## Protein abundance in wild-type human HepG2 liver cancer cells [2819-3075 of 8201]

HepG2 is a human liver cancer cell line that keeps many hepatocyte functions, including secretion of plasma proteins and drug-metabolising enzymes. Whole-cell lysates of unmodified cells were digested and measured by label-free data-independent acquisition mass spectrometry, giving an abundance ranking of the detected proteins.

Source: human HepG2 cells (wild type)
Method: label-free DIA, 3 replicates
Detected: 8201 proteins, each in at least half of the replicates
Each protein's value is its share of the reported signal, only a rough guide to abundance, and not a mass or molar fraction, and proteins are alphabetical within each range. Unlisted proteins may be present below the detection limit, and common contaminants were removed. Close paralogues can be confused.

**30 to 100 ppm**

| Gene name | Protein |
| --- | --- |
| AAMP | Angio-associated migratory cell protein |
| AASS | Alpha-aminoadipic semialdehyde synthase, mitochondrial |
| ABCB1 | ATP-dependent translocase ABCB1 |
| ACAD10 | Acyl-CoA dehydrogenase family member 10 |
| ACAD9 | Complex I assembly factor ACAD9, mitochondrial |
| ACBD5 | Acyl-CoA-binding domain-containing protein 5 |
| ADAM10 | Disintegrin and metalloproteinase domain-containing protein 10 |
| ADAM17 | Disintegrin and metalloproteinase domain-containing protein 17 |
| ADD1 | Alpha-adducin |
| AFDN | Afadin |
| ALAD | Delta-aminolevulinic acid dehydratase |
| ALG5 | Dolichyl-phosphate beta-glucosyltransferase |
| AMPD2 | AMP deaminase 2 |
| AP4S1 | AP-4 complex subunit sigma-1 |
| ARGLU1 | Arginine and glutamate-rich protein 1 |
| ARMCX3 | Armadillo repeat-containing X-linked protein 3 |
| ASF1A | Histone chaperone ASF1A |
| ATAD1 | Outer mitochondrial transmembrane helix translocase |
| ATG4B | Cysteine protease ATG4B |
| ATP6V1C1 | V-type proton ATPase subunit C 1 |
| ATP6V1F | V-type proton ATPase subunit F |
| AUP1 | Lipid droplet-regulating VLDL assembly factor AUP1 |
| BCL7C | B-cell CLL/lymphoma 7 protein family member C |
| BID | BH3-interacting domain death agonist |
| BPTF | Bromodomain PHD finger transcription factor |
| BRK1 | Protein BRICK1 |
| C11orf54 | Ester hydrolase C11orf54 |
| C11orf68 | UPF0696 protein C11orf68 |
| C19orf53 | Leydig cell tumor 10 kDa protein homolog |
| C9orf78 | Splicing factor C9orf78 |
| CACUL1 | CDK2-associated and cullin domain-containing protein 1 |
| CAMK2G | Calcium/calmodulin-dependent protein kinase type II subunit gamma |
| CBFB | Core-binding factor subunit beta |
| CBX1 | Chromobox protein homolog 1 |
| CCDC22 | Coiled-coil domain-containing protein 22 |
| CCN2 | CCN family member 2 |
| CCS | Copper chaperone for superoxide dismutase |
| CD46 | Membrane cofactor protein |
| CDC23 | Cell division cycle protein 23 homolog |
| CDK5 | Cyclin-dependent kinase 5 |
| CEBPZ | CCAAT/enhancer-binding protein zeta |
| CFI | Complement factor I |
| CHLSN | Protein cholesin |
| CIAO1 | Probable cytosolic iron-sulfur protein assembly protein CIAO1 |
| CLCN6 | H(+)/Cl(-) exchange transporter 6 |
| CLDN6 | Claudin-6 |
| CLINT1 | Clathrin interactor 1 |
| CLPB | Mitochondrial disaggregase |
| CLPP | ATP-dependent Clp protease proteolytic subunit, mitochondrial |
| COL9A3 | Collagen alpha-3(IX) chain |
| CRYL1 | Lambda-crystallin homolog |
| CTDSPL2 | CTD small phosphatase-like protein 2 |
| CTSL | Procathepsin L |
| CUTC | Copper homeostasis protein cutC homolog |
| CYB5R1 | NADH-cytochrome b5 reductase 1 |
| CYP20A1 | Cytochrome P450 20A1 |
| DCAKD | Dephospho-CoA kinase domain-containing protein |
| DCPS | m7GpppX diphosphatase |
| DCTN5 | Dynactin subunit 5 |
| DDX24 | ATP-dependent RNA helicase DDX24 |
| DGAT1 | Diacylglycerol O-acyltransferase 1 |
| DHRS1 | Dehydrogenase/reductase SDR family member 1 |
| DHRS3 | Short-chain dehydrogenase/reductase 3 |
| DIMT1 | Dimethyladenosine transferase |
| DMXL2 | Dmx like 2 |
| DNLZ | DNL-type zinc finger protein |
| DOCK7 | Dedicator of cytokinesis protein 7 |
| DST | Dystonin |
| EEF2K | Eukaryotic elongation factor 2 kinase |
| EEPD1 | Endonuclease/exonuclease/phosphatase family domain-containing protein 1 |
| EIF1 | Eukaryotic translation initiation factor 1 |
| EIF2B3 | Translation initiation factor eIF2B subunit gamma |
| EIF4EBP1 | Eukaryotic translation initiation factor 4E-binding protein 1 |
| EMC4 | ER membrane protein complex subunit 4 |
| ENAH | Protein enabled homolog |
| EPS15L1 | Epidermal growth factor receptor substrate 15-like 1 |
| ERAP2 | Endoplasmic reticulum aminopeptidase 2 |
| ERG28 | Ergosterol biosynthetic protein 28 homolog |
| ESF1 | ESF1 homolog |
| EXOSC10 | Exosome complex component 10 |
| EXOSC7 | Exosome complex component RRP42 |
| FAHD2A | Oxaloacetate tautomerase FAHD2A, mitochondrial |
| FAM107B | Protein FAM107B |
| FAM3B | Protein FAM3B |
| FAM98B | Protein FAM98B |
| FHOD1 | FH1/FH2 domain-containing protein 1 |
| FKBP15 | FK506-binding protein 15 |
| FKBP8 | Peptidyl-prolyl cis-trans isomerase FKBP8 |
| FKBPL | FK506-binding protein-like |
| FOXK2 | Forkhead box protein K2 |
| GCA | Grancalcin |
| GDI1 | Rab GDP dissociation inhibitor alpha |
| GID8 | Glucose-induced degradation protein 8 homolog |
| GMNN | Geminin |
| GMPPB | Mannose-1-phosphate guanylyltransferase catalytic subunit beta |
| GOLIM4 | Golgi integral membrane protein 4 |
| GOPC | Golgi-associated PDZ and coiled-coil motif-containing protein |
| HGH1 | Protein HGH1 homolog |
| HINT2 | Adenosine 5'-monophosphoramidase HINT2 |
| HOOK3 | Protein Hook homolog 3 |
| HSPA13 | Heat shock 70 kDa protein 13 |
| HTATSF1 | 17S U2 SnRNP complex component HTATSF1 |
| HTRA2 | Serine protease HTRA2, mitochondrial |
| IAH1 | Isoamyl acetate-hydrolyzing esterase 1 homolog |
| IMP4 | U3 small nucleolar ribonucleoprotein protein IMP4 |
| IMPA1 | Inositol monophosphatase 1 |
| ISCU | Iron-sulfur cluster assembly enzyme ISCU |
| KANSL1 | KAT8 regulatory NSL complex subunit 1 |
| KDM1A | Lysine-specific histone demethylase 1A |
| KHK | Ketohexokinase |
| KIF13B | Kinesin-like protein KIF13B |
| KLC4 | Kinesin light chain 4 |
| LAMTOR1 | Ragulator complex protein LAMTOR1 |
| LCMT1 | Leucine carboxyl methyltransferase 1 |
| LDAH | Lipid droplet-associated hydrolase |
| LGMN | Legumain |
| LIMS1 | LIM and senescent cell antigen-like-containing domain protein 1 |
| LPCAT1 | Lysophosphatidylcholine acyltransferase 1 |
| LSM14B | Protein LSM14 homolog B |
| LTV1 | Protein LTV1 homolog |
| MAIP1 | m-AAA protease-interacting protein 1, mitochondrial |
| MAP1B | Microtubule-associated protein 1B |
| MED24 | Mediator of RNA polymerase II transcription subunit 24 |
| MET | Hepatocyte growth factor receptor |
| MPG | DNA-3-methyladenine glycosylase |
| MRPL27 | Large ribosomal subunit protein bL27m |
| MRPL57 | Large ribosomal subunit protein mL63 |
| MTARC1 | Mitochondrial amidoxime-reducing component 1 |
| MTMR12 | Myotubularin-related protein 12 |
| MVP | Major vault protein |
| MYO6 | Unconventional myosin-VI |
| NAA25 | N-alpha-acetyltransferase 25, NatB auxiliary subunit |
| NAA30 | N-alpha-acetyltransferase 30 |
| NAB1 | NGFI-A-binding protein 1 |
| NAPG | Gamma-soluble NSF attachment protein |
| NDE1 | Nuclear distribution protein nudE homolog 1 |
| NDRG2 | Protein NDRG2 |
| NFATC3 | Nuclear factor of activated T-cells, cytoplasmic 3 |
| NHLRC3 | NHL repeat-containing protein 3 |
| NIBAN2 | Protein Niban 2 |
| NOL4L | Nucleolar protein 4-like |
| NOP10 | H/ACA ribonucleoprotein complex subunit 3 |
| NOSIP | Nitric oxide synthase-interacting protein |
| NRDC | Nardilysin |
| NSL1 | Kinetochore-associated protein NSL1 homolog |
| NUP107 | Nuclear pore complex protein Nup107 |
| NUP153 | Nuclear pore complex protein Nup153 |
| NUP160 | Nuclear pore complex protein Nup160 |
| NUP214 | Nuclear pore complex protein Nup214 |
| NUP62 | Nuclear pore glycoprotein p62 |
| PAPOLA | Poly(A) polymerase alpha |
| PBK | Lymphokine-activated killer T-cell-originated protein kinase |
| PCMTD2 | Protein-L-isoaspartate O-methyltransferase domain-containing protein 2 |
| PDHX | Pyruvate dehydrogenase protein X component, mitochondrial |
| PDPK1 | 3-phosphoinositide-dependent protein kinase 1 |
| PHC3 | Polyhomeotic-like protein 3 |
| PHLDA1 | Pleckstrin homology-like domain family A member 1 |
| PHLDB3 | Pleckstrin homology-like domain family B member 3 |
| PKLR | Pyruvate kinase PKLR |
| PKP3 | Plakophilin-3 |
| PLBD2 | Putative phospholipase B-like 2 |
| PLCG1 | 1-phosphatidylinositol 4,5-bisphosphate phosphodiesterase gamma-1 |
| PLK1 | Serine/threonine-protein kinase PLK1 |
| PLLP | Plasmolipin |
| PLXNA1 | Plexin-A1 |
| POGLUT1 | Protein O-glucosyltransferase 1 |
| POLR2C | DNA-directed RNA polymerase II subunit RPB3 |
| POLR2L | DNA-directed RNA polymerases I, II, and III subunit RPABC5 |
| PPL | Periplakin |
| PPP2R2A | Serine/threonine-protein phosphatase 2A 55 kDa regulatory subunit B alpha isoform |
| PPWD1 | Peptidylprolyl isomerase domain and WD repeat-containing protein 1 |
| PRPF3 | U4/U6 small nuclear ribonucleoprotein Prp3 |
| PRPF31 | U4/U6 small nuclear ribonucleoprotein Prp31 |
| PTGR1 | Prostaglandin reductase 1 |
| PTK2 | Focal adhesion kinase 1 |
| PTP4A1 | Protein tyrosine phosphatase type IVA 1 |
| PTPN6 | Tyrosine-protein phosphatase non-receptor type 6 |
| PTPN9 | Tyrosine-protein phosphatase non-receptor type 9 |
| PUS3 | tRNA pseudouridine(38/39) synthase |
| PWP1 | Periodic tryptophan protein 1 homolog |
| RAB35 | Ras-related protein Rab-35 |
| RAB5A | Ras-related protein Rab-5A |
| RAD21 | Double-strand-break repair protein rad21 homolog |
| RAD23A | UV excision repair protein RAD23 homolog A |
| RARS2 | Probable arginine--tRNA ligase, mitochondrial |
| RBM17 | Splicing factor 45 |
| REL | Proto-oncogene c-Rel |
| RFC1 | Replication factor C subunit 1 |
| RHOT2 | Mitochondrial Rho GTPase 2 |
| RING1 | E3 ubiquitin-protein ligase RING1 |
| RIOX2 | Ribosomal oxygenase 2 |
| RNF20 | E3 ubiquitin-protein ligase BRE1A |
| RNGTT | mRNA-capping enzyme |
| RPL26L1 | Ribosomal protein uL24-like |
| RPL37 | Large ribosomal subunit protein eL37 |
| RPP30 | Ribonuclease P protein subunit p30 |
| RPRD1A | Regulation of nuclear pre-mRNA domain-containing protein 1A |
| RRP1B | Ribosomal RNA processing protein 1 homolog B |
| RWDD1 | RWD domain-containing protein 1 |
| SDAD1 | Protein SDA1 homolog |
| SDF2L1 | Stromal cell-derived factor 2-like protein 1 |
| SDHC | Succinate dehydrogenase cytochrome b560 subunit, mitochondrial |
| SERPINB9 | Serpin B9 |
| SFN | 14-3-3 protein sigma |
| SH3BGRL | Adapter SH3BGRL |
| SHOC2 | Leucine-rich repeat protein SHOC-2 |
| SHTN1 | Shootin-1 |
| SLC12A4 | Solute carrier family 12 member 4 |
| SLC25A15 | Mitochondrial ornithine transporter 1 |
| SLC5A6 | Sodium-dependent multivitamin transporter |
| SLX9 | Ribosome biogenesis protein SLX9 homolog |
| SMAP1 | Stromal membrane-associated protein 1 |
| SMARCA2 | SWI/SNF-related matrix-associated actin-dependent regulator of chromatin subfamily A member 2 |
| SMARCAD1 | SWI/SNF-related matrix-associated actin-dependent regulator of chromatin subfamily A containing DEAD/H box 1 |
| SMC4 | Structural maintenance of chromosomes protein 4 |
| SMNDC1 | Survival of motor neuron-related-splicing factor 30 |
| SPTLC1 | Serine palmitoyltransferase 1 |
| STAMBP | STAM-binding protein |
| STK35 | Serine/threonine-protein kinase 35 |
| STOM | Stomatin |
| SYMPK | Symplekin |
| TDRD7 | Tudor domain-containing protein 7 |
| TENT4B | Terminal nucleotidyltransferase 4B |
| TFB2M | Dimethyladenosine transferase 2, mitochondrial |
| TGOLN2 | Trans-Golgi network integral membrane protein 2 |
| THOC1 | THO complex subunit 1 |
| THOC6 | THO complex subunit 6 |
| TJP1 | Tight junction protein 1 |
| TK2 | Thymidine kinase 2, mitochondrial |
| TMBIM1 | Protein lifeguard 3 |
| TMED8 | Protein TMED8 |
| TMEM167A | Protein kish-A |
| TMTC3 | Protein O-mannosyl-transferase TMTC3 |
| TOM1 | Target of Myb1 membrane trafficking protein |
| TRAPPC4 | Trafficking protein particle complex subunit 4 |
| TRNT1 | CCA tRNA nucleotidyltransferase 1, mitochondrial |
| TSG101 | Tumor susceptibility gene 101 protein |
| TSPAN6 | Tetraspanin-6 |
| TTC38 | Tetratricopeptide repeat protein 38 |
| TXNDC9 | Thioredoxin domain-containing protein 9 |
| UBE2Z | Ubiquitin-conjugating enzyme E2 Z |
| UBXN7 | UBX domain-containing protein 7 |
| UGT2A3 | UDP-glucuronosyltransferase 2A3 |
| URB2 | Unhealthy ribosome biogenesis protein 2 homolog |
| USP9X | ubiquitinyl hydrolase 1 |
| UTP3 | Something about silencing protein 10 |
| UTP6 | U3 small nucleolar RNA-associated protein 6 homolog |
| VKORC1 | Vitamin K epoxide reductase complex subunit 1 |
| WDR11 | WD repeat-containing protein 11 |
| WDR6 | tRNA (34-2'-O)-methyltransferase regulator WDR6 |
| WRN | Bifunctional 3'-5' exonuclease/ATP-dependent helicase WRN |
| XRCC1 | DNA repair protein XRCC1 |
| YTHDC2 | 3'-5' RNA helicase YTHDC2 |
| YTHDF1 | YTH domain-containing family protein 1 |
| ZBED1 | E3 SUMO-protein ligase ZBED1 |
| ZBTB10 | Zinc finger and BTB domain-containing protein 10 |
| ZFPL1 | Zinc finger protein-like 1 |